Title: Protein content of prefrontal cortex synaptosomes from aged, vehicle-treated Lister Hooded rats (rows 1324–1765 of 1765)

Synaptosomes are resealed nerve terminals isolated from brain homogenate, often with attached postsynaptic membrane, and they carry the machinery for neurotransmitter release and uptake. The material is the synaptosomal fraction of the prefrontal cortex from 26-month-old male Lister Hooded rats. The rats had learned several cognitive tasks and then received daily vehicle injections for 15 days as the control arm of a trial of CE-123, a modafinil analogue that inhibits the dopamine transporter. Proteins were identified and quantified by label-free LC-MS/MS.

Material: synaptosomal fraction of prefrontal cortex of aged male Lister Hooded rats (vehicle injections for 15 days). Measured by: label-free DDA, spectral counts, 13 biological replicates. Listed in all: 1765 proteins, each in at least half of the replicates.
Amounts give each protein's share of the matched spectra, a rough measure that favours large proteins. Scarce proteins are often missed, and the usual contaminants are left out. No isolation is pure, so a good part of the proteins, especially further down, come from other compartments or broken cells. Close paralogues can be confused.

gene,abundance (ppm),detected in,known location
Ptprn,130,12/13,membrane and cytoplasmic vesicle
Csnk1d,130,13/13,cytoplasm and nucleus
Glrx3,130,11/13,cytoplasm and cytosol
Sult4a1,130,11/13,cytoplasm
Rpl11,130,11/13,nucleus and nucleolus
Csnk1g1,130,13/13,cytoplasm
Adgrg1,130,12/13,cell membrane and secreted
Nme2,130,12/13,cytoplasm and cell projection
Rbfox2,130,11/13,nucleus and cytoplasm
Ncstn,130,13/13,membrane and cytoplasmic vesicle membrane
Fgf12/Fgf14/Fgf13,130,12/13,nucleus
Acp1,130,11/13,cytoplasm
Scpep1,130,10/13,secreted
Acadm,130,11/13,mitochondrion
Cacna2d3,130,12/13,membrane
Kyat3,130,11/13,
Serpine2,130,13/13,secreted and extracellular space
Ndufb1,130,13/13,mitochondrion
Trappc4,120,11/13,postsynaptic cell membrane and Golgi
Gpc1,120,11/13,cell membrane and endosome
Chid1,120,11/13,secreted and lysosome
Rps15,120,11/13,cytoplasm
Rapgef4,120,13/13,cytoplasm and membrane
Eif4e,120,11/13,cytoplasm and p-body
Cacna1b,120,10/13,membrane
Cul3,120,10/13,nucleus and Golgi
Sgta,120,12/13,cytoplasm and nucleus
Ndufaf5,120,12/13,mitochondrion
Nudt3,120,12/13,cytoplasm and nucleus
Kras,120,13/13,cell membrane and endomembrane system
Hmgcl,120,10/13,mitochondrion and peroxisome
Mecr,120,13/13,mitochondrion and cytoplasm
Csnk1a1,120,13/13,cytoplasm and cytoskeleton
Epha3/Epha5,120,13/13,cell membrane
Cpq,120,12/13,endoplasmic reticulum and Golgi
Hnrnpdl,120,12/13,nucleus and cytoplasm
Cpd,120,12/13,cell membrane and nucleus
Coro1b/Coro6,120,11/13,cytoplasm and cytoskeleton
Nit1,120,11/13,mitochondrion and cytoplasm
Pigs,120,10/13,endoplasmic reticulum
Ppp1r1b,120,13/13,cytoplasm
Nono,120,13/13,nucleus and nucleolus
Mrps31,120,12/13,mitochondrion
Trim9,120,13/13,cytoplasmic vesicle and secretory vesicle
Isca1,120,12/13,mitochondrion
Npm1,120,8/13,nucleus and nucleolus
Rabggta,120,12/13,
Sipa1l1,120,13/13,cytoplasm and cytoskeleton
Glrx,120,12/13,cytoplasm
Taco1,120,11/13,mitochondrion
Dhx30,120,11/13,cytoplasm and mitochondrion
Rasgrf2,120,10/13,cytoplasm and cell membrane
Nedd8,120,13/13,nucleus
Snap47,120,11/13,endomembrane system and cytoplasm
Msra,120,10/13,mitochondrion and cytoplasm
Taldo1,120,11/13,nucleus and cytoplasm
Gcsh,120,12/13,mitochondrion
Lhpp,120,10/13,cytoplasm and nucleus
Cd2ap/Sh3kbp1,120,10/13,cytoplasm and cytoskeleton
Qars1,120,13/13,cytoplasm and cytosol
Hcn2,120,11/13,cell membrane
Gabrg2/Gabrg1,120,13/13,postsynaptic cell membrane and cell membrane
Gmps,120,11/13,cytoplasm and cytosol
Usp46,110,9/13,cytoplasm
Cpt1a,110,12/13,mitochondrion
Slc16a1,110,11/13,cell membrane and basolateral cell membrane
Blmh,110,13/13,cytoplasm and cytoplasmic granule
Paics,110,13/13,
Kcnb1,110,13/13,cell membrane and perikaryon
Psd,110,13/13,cell membrane and cell projection
Clvs1,110,13/13,Golgi and early endosome membrane
Rpl22,110,13/13,cytoplasm
Acyp2,110,13/13,
Scn1a/Scn5a,110,11/13,cell membrane
Kidins220,110,11/13,membrane and late endosome
Slc15a2,110,13/13,apical cell membrane and cytoplasmic vesicle
Tubb2b,110,13/13,cytoplasm and cytoskeleton
Lnpep,110,12/13,cell membrane and endomembrane system
Scg5,110,13/13,secreted
Vps26a,110,12/13,cytoplasm and endosome membrane
Arpc5l,110,13/13,cytoplasm and cytoskeleton
Rpl24,110,12/13,cytoplasm
Naga,110,13/13,lysosome
Spryd7,110,12/13,
Clstn1,110,12/13,postsynaptic cell membrane and endoplasmic reticulum
Tbrg4,110,13/13,mitochondrion
Mat1a/Mat2a,110,13/13,
Elavl1,110,11/13,cytoplasm and nucleus
Dgkb,110,10/13,postsynaptic cell membrane and cell membrane
Bag6,110,10/13,cytoplasm and cytosol
Psmb2,110,13/13,cytoplasm and nucleus
Rap1b,110,11/13,cell membrane and cytoplasm
Vps28,110,10/13,cytoplasm and endosome
Mapre1,110,11/13,cytoplasm and cytoskeleton
Manf,110,12/13,secreted and endoplasmic reticulum
Rnh1,110,11/13,cytoplasm and nucleus
Emc3,110,10/13,endoplasmic reticulum
Vps33b,110,10/13,late endosome membrane and lysosome
Eml2,110,10/13,cytoplasm and cytoskeleton
Kif5a,110,12/13,cytoplasm and perinuclear region
Vcpip1,110,10/13,nucleus and cytoplasm
Prmt1,110,11/13,nucleus and nucleoplasm
Vamp7,110,11/13,cytoplasmic vesicle and secretory vesicle membrane
Necab2,100,9/13,cytoplasm and cell projection
Cacnb3,100,9/13,cytoplasm
Ubqln1,100,10/13,nucleus and cytoplasm
Creld1,100,13/13,membrane
Cpne7,100,13/13,cytoplasm and nucleus
Gga3,100,9/13,Golgi and endosome membrane
Smpd3,100,11/13,Golgi and cell membrane
Ralgapa1,100,9/13,cytoplasm and nucleus
Ptk2,100,12/13,cell junction and focal adhesion
Map1,100,10/13,secreted and extracellular space
Slk,100,12/13,cytoplasm
Entpd2,100,12/13,cell membrane
Nenf,100,12/13,secreted and extracellular space
Clic4,100,11/13,cytoplasm and cytoskeleton
Cntn5/Cntn4,100,11/13,cell membrane
Timm23,100,13/13,mitochondrion
Echdc1,100,13/13,cytoplasm and cytosol
Psma5,100,13/13,cytoplasm and nucleus
Hspa1a/Hspa1b,100,9/13,cytoplasm and nucleus
Nampt,100,11/13,nucleus and cytoplasm
Strn3,100,10/13,cytoplasm and membrane
Pacsin2,100,11/13,cytoplasm and cytoskeleton
Nrxn2,100,12/13,presynaptic cell membrane
Rida,100,12/13,cytoplasm and nucleus
Ccdc22,100,10/13,endosome and cytoplasm
Vps50,100,13/13,recycling endosome and membrane
Tsg101,100,10/13,cytoplasm and early endosome membrane
Srprb,100,11/13,endoplasmic reticulum
Psmb6,100,11/13,cytoplasm and nucleus
Kcnj10,100,12/13,membrane and basolateral cell membrane
Isoc1,99,9/13,
Pmpcb,99,11/13,mitochondrion
Adk,99,12/13,nucleus
Map1lc3a,99,12/13,endomembrane system and cytoplasmic vesicle
Glrx2,99,11/13,mitochondrion and nucleus
Aimp2,99,9/13,cytoplasm and cytosol
Pycr3,99,9/13,cytoplasm
Usp7,99,11/13,nucleus and cytoplasm
Atg9a,99,9/13,preautophagosomal structure membrane and cytoplasmic vesicle
Snx5,99,10/13,endosome and early endosome
Cdh6,98,10/13,cell membrane
Slc24a2,98,12/13,cell membrane
Fgg,98,9/13,secreted
Gnl1,98,10/13,
Fkbp1b,98,12/13,cytoplasm and sarcoplasmic reticulum
Itm2b,98,11/13,Golgi and cell membrane
Chmp3,97,9/13,cytoplasm and cytosol
Chordc1,97,10/13,
Gripap1,96,9/13,early endosome membrane and recycling endosome membrane
Comt,96,9/13,cytoplasm and cell membrane
Rheb,95,12/13,endomembrane system and lysosome
Tanc2,94,13/13,cell projection and dendritic spine
Syngr1,94,13/13,cytoplasmic vesicle and secretory vesicle
Rps27l,93,13/13,
Matr3,93,8/13,nucleus
Rras,93,9/13,cell membrane
Cstb,93,13/13,cytoplasm
Tpbg,93,11/13,cell membrane
P33monox,92,11/13,cytoplasm
Pam,92,11/13,cytoplasmic vesicle and secretory vesicle membrane
Apba1,92,12/13,cytoplasm and perinuclear region
Snrpb/Snrpn,92,12/13,cytoplasm and cytosol
Fdps,92,12/13,cytoplasm
Atg7,92,11/13,cytoplasm and preautophagosomal structure
Cyth2/Cyth1/Cyth3,92,13/13,cell membrane and cytoplasm
Rpl27a,92,13/13,cytoplasm
Ssbp1,92,13/13,mitochondrion
Exoc8,92,9/13,cytoplasm and perinuclear region
Arpc5,91,13/13,cytoplasm and cytoskeleton
Tmed9,91,9/13,endoplasmic reticulum and Golgi
Lrrtm4,91,10/13,cell membrane and postsynaptic cell membrane
Slc4a7,91,12/13,basolateral cell membrane and apical cell membrane
Ptpn9,91,12/13,cytoplasm
Wasl,91,12/13,cytoplasm and cytoskeleton
Gaa,91,8/13,lysosome
Faim2,91,13/13,cell membrane and membrane raft
Adissp,91,12/13,secreted
Ndrg1,90,10/13,cytoplasm and cytosol
Ralb,90,13/13,cell membrane and midbody
Mapk8ip3,90,10/13,cytoplasm and Golgi
Fxyd6,90,11/13,cell membrane
Tmem38a,90,12/13,sarcoplasmic reticulum membrane and nucleus
Pfdn2,90,10/13,nucleus and cytoplasm
Slc12a4,90,11/13,cell membrane
Aip,90,10/13,cytoplasm
Acsl4,90,10/13,mitochondrion and peroxisome
Homer2,89,10/13,cytoplasm and cell membrane
Nisch,89,10/13,cell membrane and cytoplasm
Magi2,89,11/13,cytoplasm and late endosome
Maip1,88,10/13,mitochondrion
Rasa3,88,10/13,
Etf1,88,10/13,cytoplasm
Psmb4,85,13/13,cytoplasm and nucleus
Emc2,85,13/13,endoplasmic reticulum
Pdcd6,85,13/13,endoplasmic reticulum and cytoplasmic vesicle
Kcna1,85,12/13,cell membrane and membrane
Coq9,85,12/13,mitochondrion
Slc30a1,85,11/13,cell membrane and basolateral cell membrane
Prune2,85,12/13,cytoplasm
Sub1,85,13/13,nucleus
Arhgef9,85,12/13,cytoplasm and postsynaptic density
Mobp,85,11/13,cytoplasm and perinuclear region
Wnk4/Wnk1,84,11/13,cell junction and tight junction
Ssb,84,12/13,nucleus
Lrrtm1,84,13/13,cell membrane and postsynaptic cell membrane
Atp6ap2,84,11/13,endoplasmic reticulum and lysosome
Numb,84,12/13,cell membrane and endosome membrane
Dpp7,84,13/13,lysosome and cytoplasmic vesicle
Panx1,84,13/13,cell membrane and endoplasmic reticulum
Rps28,84,13/13,cytoplasm and cytosol
Cotl1,84,10/13,cytoplasm and cytoskeleton
Ca1,84,9/13,cytoplasm
Chrm1,83,12/13,cell membrane and postsynaptic cell membrane
Ufl1,83,9/13,endoplasmic reticulum and cytoplasm
Timm21,83,12/13,mitochondrion
Mogs,83,10/13,endoplasmic reticulum
Sar1b,83,13/13,endoplasmic reticulum and Golgi
Pecr,83,12/13,peroxisome
Atp2c1,83,9/13,Golgi
Mrpl40,83,8/13,mitochondrion
Gpm6b,83,8/13,membrane and cell membrane
Dcps,83,9/13,cytoplasm and nucleus
Timm22,83,9/13,mitochondrion
Tmem132a,83,11/13,Golgi and endoplasmic reticulum
Crtc1,83,9/13,cytoplasm and nucleus
Dhtkd1,83,11/13,mitochondrion
Vps52,82,9/13,Golgi and endosome membrane
Dhodh,82,11/13,mitochondrion
Limd2,82,12/13,cytoplasm and nucleus
Asic1,82,13/13,cell membrane and postsynaptic cell membrane
Pick1,82,12/13,cytoplasm and perinuclear region
Tmem163,82,12/13,cytoplasmic vesicle and secretory vesicle
Prrt1,82,13/13,cell membrane and synapse
Mcrip1,82,13/13,nucleus and cytoplasm
Sil1,82,13/13,endoplasmic reticulum
Clcn7,82,11/13,lysosome
Cntn3,82,11/13,cell membrane
Stim1,82,13/13,cell membrane and endoplasmic reticulum
Mat2b,82,12/13,
Scn3b,82,13/13,cell membrane
Habp4,82,12/13,nucleus and cytoplasm
Rpl31,82,10/13,cytoplasm
Mrpl46,82,11/13,mitochondrion
Mrpl38,82,11/13,mitochondrion
Apmap,82,11/13,membrane
Abcb9,82,12/13,lysosome
Kif5c,82,12/13,cytoplasm and cytoskeleton
Ubxn4,82,11/13,endoplasmic reticulum and nucleus
Igsf9b,82,12/13,postsynaptic cell membrane and postsynaptic density
Aplp2,82,11/13,membrane
Tubg1,82,11/13,cytoplasm and cytoskeleton
Grip1,81,11/13,cytoplasmic vesicle and perikaryon
Cyp51a1,81,9/13,endoplasmic reticulum and microsome membrane
Dagla,81,9/13,cell membrane and cell projection
Tpp1,81,10/13,lysosome and melanosome
Wdr77,81,11/13,nucleus and cytoplasm
Ctss,81,11/13,lysosome and secreted
Cacng2,81,11/13,membrane and synapse
Mrpl22,81,12/13,mitochondrion
Daglb,81,12/13,cell membrane
Fau,81,12/13,
Bcl2l1,81,12/13,mitochondrion and cytoplasmic vesicle
Smim20,81,12/13,mitochondrion and secreted
Emc8,81,9/13,endoplasmic reticulum
Camsap2,81,10/13,cytoplasm and cytoskeleton
Dclk2,81,9/13,cytoplasm and cytoskeleton
Tmem106b,81,11/13,late endosome membrane and lysosome
Synrg,81,11/13,cytoplasm and Golgi
Ube2d3/Ube2d2/Ube2d2b,80,11/13,cell membrane and endosome membrane
Pspc1,80,9/13,nucleus and nucleolus
Cnnm2,80,11/13,cell membrane
Selenbp1,80,9/13,nucleus and cytoplasm
Mbnl2,80,11/13,nucleus and cytoplasm
Nol3,80,11/13,cytoplasm and mitochondrion
Tmem186,80,11/13,mitochondrion
Cp,80,8/13,secreted
Cacna1a,80,9/13,cell membrane
Gde1,79,8/13,cell membrane and cytoplasmic vesicle membrane
Snx27,79,9/13,early endosome membrane and cytoplasm
Ppp1r12a,78,8/13,cytoplasm and cytoskeleton
Cdc42bpa,76,7/13,cytoplasm and cell projection
Atxn10,76,10/13,cytoplasm and perinuclear region
Gpr37,75,10/13,cell projection and dendrite
Sptlc2,75,8/13,endoplasmic reticulum
Dnajb11,75,10/13,endoplasmic reticulum
Slc4a8,75,9/13,cell membrane and apical cell membrane
Fhl1,75,10/13,cytoplasm
Yme1l1,74,8/13,mitochondrion
Abcd2,74,10/13,peroxisome
Clvs2,74,10/13,Golgi and early endosome membrane
Mrpl41,74,9/13,mitochondrion
Sugt1,74,9/13,cytoplasm and nucleus
Syt3,73,10/13,cell membrane and cytoplasmic vesicle
Snap29,73,10/13,cytoplasm and Golgi
Sdcbp,73,9/13,cell junction and focal adhesion
Stx17,73,10/13,endoplasmic reticulum and smooth endoplasmic reticulum membrane
Adam10,73,10/13,cell membrane and Golgi
Slc16a7,72,10/13,cell membrane and basolateral cell membrane
Acan,72,10/13,secreted and extracellular space
Ak2,72,10/13,mitochondrion
Ipcef1,72,10/13,cytoplasm and cell membrane
Kcna4,72,9/13,cell membrane and cell projection
Pdcd10,72,10/13,cytoplasm and Golgi
Cdk17/Cdk4/Cdk1/…,72,9/13,
Slc25a29,71,10/13,mitochondrion
Tmem192,71,10/13,lysosome and late endosome
Hspa13,71,9/13,microsome and endoplasmic reticulum
Ptbp2,71,9/13,nucleus
Ufc1,71,10/13,
H3-3b,71,8/13,nucleus and chromosome
Capn5,71,9/13,
Pafah1b3,71,10/13,cytoplasm
Prnp,71,7/13,cell membrane and Golgi
Cbr4,71,10/13,mitochondrion
GLTP,71,8/13,cytoplasm
Pex5l,66,8/13,cytoplasm and membrane
Rer1,66,9/13,Golgi
Rab15,66,9/13,cell membrane
Hnrnpl,65,9/13,nucleus and nucleoplasm
Rmdn1,65,9/13,cytoplasm and cytoskeleton
Ptpn5,65,9/13,cytoplasm
Ctps2,65,8/13,
Rnf157/Mgrn1,65,8/13,cytoplasm
Gabra2,65,8/13,postsynaptic cell membrane and cell membrane
Eipr1,65,9/13,Golgi
Sgpl1,65,8/13,endoplasmic reticulum
Cpt1c,65,9/13,synapse and cell projection
Hnrnpc,64,9/13,nucleus
Uchl3,64,8/13,cytoplasm
Hgs,64,8/13,cytoplasm and early endosome membrane
Rtn4rl2,64,9/13,cell membrane and cell projection
Pex19,64,9/13,cytoplasm and peroxisome
Acox3,63,9/13,peroxisome
Fxr1,63,9/13,cytoplasm and cytoplasmic ribonucleoprotein granule
Pyurf,63,9/13,mitochondrion
Preb,63,8/13,endoplasmic reticulum and nucleus
Sdc4,63,9/13,membrane and secreted
Fxn,63,9/13,mitochondrion and cytoplasm
Mrps7,63,9/13,mitochondrion
Ptpn23,63,8/13,nucleus and cytoplasm
Nsg2,63,9/13,membrane and Golgi
Tmco1,62,9/13,endoplasmic reticulum and Golgi
Fxyd7,62,9/13,cell membrane
Tfam,62,9/13,mitochondrion and nucleus
Surf1,62,8/13,mitochondrion
Dab2ip,62,8/13,cytoplasm and cell membrane
Rilpl1/Rilpl2,62,9/13,cytoplasm and cytosol
Hcn4,62,9/13,cell membrane
Itgb1,62,8/13,cell membrane and cell projection
Chrm4,62,9/13,cell membrane and postsynaptic cell membrane
Vipas39,62,9/13,cytoplasm and cytoplasmic vesicle
Scg2,61,8/13,secreted
Dnajc16,61,9/13,endoplasmic reticulum
Grm7,61,9/13,cell membrane
Epha7,61,9/13,cell membrane
Msmo1,61,9/13,endoplasmic reticulum
Lgals1,61,7/13,secreted and extracellular space
Eif3j,60,8/13,cytoplasm
Ubr4,56,8/13,cytoplasm and cytoskeleton
Acads,55,8/13,mitochondrion
Tyro3,55,8/13,cell membrane
Rit2,55,8/13,nucleus and cell membrane
Slc4a3,55,8/13,cell membrane
Gucy1a1,55,8/13,cytoplasm
Ralgapb,55,8/13,
Kcnj4,55,8/13,cell membrane and cytoplasmic vesicle membrane
Serpini1,55,8/13,secreted and cytoplasmic vesicle
Enpp6,55,7/13,cell membrane
Atrn,55,8/13,cell membrane and secreted
Slc17a6,54,7/13,cytoplasmic vesicle and secretory vesicle
Adcy3,54,8/13,cell membrane and Golgi
Mrpl10,54,8/13,mitochondrion
Stx8,54,8/13,membrane
Coro7,54,8/13,Golgi and cytoplasmic vesicle
Hp1bp3,54,8/13,nucleus and chromosome
Sqstm1,54,8/13,cytoplasmic vesicle and autophagosome
Hexa,54,8/13,lysosome
Slc38a3,54,8/13,cell membrane and basolateral cell membrane
Slc39a6,54,8/13,cell membrane and cell projection
Csde1,54,8/13,cytoplasm and stress granule
Scn1b,54,8/13,cell membrane and perikaryon
Krt7,54,7/13,
Tars1,53,8/13,cytoplasm
Gmppa,53,8/13,cytoplasm
Mmgt1,53,8/13,endoplasmic reticulum and Golgi
Ppm1a,53,7/13,nucleus and cytoplasm
Ermp1,53,7/13,endoplasmic reticulum
Mrpl16,53,7/13,mitochondrion
Scg3,53,8/13,cytoplasmic vesicle and secretory vesicle
Atp6ap1,53,8/13,endoplasmic reticulum and cytoplasmic vesicle
Ctsl,52,8/13,lysosome and apical cell membrane
Uba5,52,8/13,cytoplasm and nucleus
Plcd1,52,8/13,
Reep5,52,8/13,endoplasmic reticulum and sarcoplasmic reticulum membrane
Tph2,52,8/13,
Mt-nd2,52,8/13,mitochondrion
Eif3g,52,8/13,cytoplasm and nucleus
Vkorc1l1,52,8/13,endoplasmic reticulum
Enpep,47,7/13,cell membrane
Acaca,47,7/13,cytoplasm and cytosol
Vps33a,46,7/13,cytoplasmic vesicle and late endosome membrane
Mlip,46,7/13,nucleus and pml body
Il1rapl1,46,7/13,cell membrane and cytoplasm
Lamp2,46,7/13,lysosome and endosome membrane
M6pr,46,7/13,lysosome
Aspa,46,7/13,cytoplasm and nucleus
Fkbp4,46,7/13,cytoplasm and cytosol
Lyrm7,46,7/13,mitochondrion
Tmlhe,46,7/13,mitochondrion
Pomgnt2,46,7/13,endoplasmic reticulum
Nucb2,46,7/13,Golgi and endoplasmic reticulum
Vti1a,45,7/13,membrane and cytoplasmic vesicle
Brinp3/Brinp2,45,7/13,secreted and mitochondrion
Apex1,45,7/13,nucleus and nucleolus
Pls3,45,7/13,cytoplasm
Srgap2,45,7/13,cell membrane and cell projection
Gstt2,45,7/13,cytoplasm and cytosol
Magmas-ps1,45,7/13,mitochondrion
Aldh1a7/Aldh1a1,45,7/13,cytoplasm
Nt5c3b,45,7/13,cytoplasm
Nploc4,45,7/13,cytoplasm and cytosol
Atp5f1d,45,7/13,mitochondrion
Lta4h,45,7/13,cytoplasm
S100a9,45,7/13,secreted and cytoplasm
Lzts1,45,7/13,cytoplasm and cell membrane
Crbn,44,7/13,cytoplasm and nucleus
Mark3,44,7/13,cell membrane and cell projection
Sec61a1,44,7/13,endoplasmic reticulum
Ston2,44,7/13,synapse and synaptosome
Ntrk3,44,7/13,membrane
Clcn4,44,7/13,early endosome membrane and late endosome membrane
Golga2,44,7/13,Golgi and endoplasmic reticulum
Mertk,44,7/13,cell membrane
Chmp5,44,7/13,cytoplasm and cytosol
Psmb7,43,7/13,cytoplasm and nucleus
Gabarap,43,7/13,cytoplasmic vesicle and autophagosome membrane
Oga,43,7/13,nucleus and cytoplasm
Dcx,43,7/13,cytoplasm and cell projection
Atg3,43,7/13,cytoplasm